## Calcium-binding protein 1 (CABP1), Homo sapiens

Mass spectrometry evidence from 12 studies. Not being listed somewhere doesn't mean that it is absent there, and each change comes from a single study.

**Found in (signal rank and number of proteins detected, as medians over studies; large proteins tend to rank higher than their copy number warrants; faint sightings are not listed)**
cerebral cortex	#1700 of 5500 (3 studies, 1700 to 3000)
white matter	#2100 of 6900 (1 study)
motor cortex	#2000 of 3000 (1 study)
parietal cortex	#2600 of 3700 (1 study)
frontal cortex	#3100 of 5500 (2 studies, 2700 to 3500)
prefrontal cortex	#4000 of 8500 (1 study)
perirhinal cortex	#3100 of 4900 (1 study)
substantia nigra	#3200 of 5200 (1 study)
entorhinal cortex	#3200 of 4800 (1 study)

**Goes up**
gefitinib-resistant HCC827/GR vs parental HCC827, in human HCC827 lung adenocarcinoma cells: quantified only in GR resistant (n=3)